# Equus caballus dysferlin (DYSF)

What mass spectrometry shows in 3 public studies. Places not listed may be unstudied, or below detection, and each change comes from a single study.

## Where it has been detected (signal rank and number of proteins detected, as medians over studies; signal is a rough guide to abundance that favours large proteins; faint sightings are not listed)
  left ventricle  rank 330 of 4500 (1 study)
  right ventricle  rank 390 of 4600 (1 study)
  right atrium  rank 1200 of 3900 (2 studies, 430 to 1900)
  left atrium  rank 1200 of 3100 (3 studies, 460 to 2000)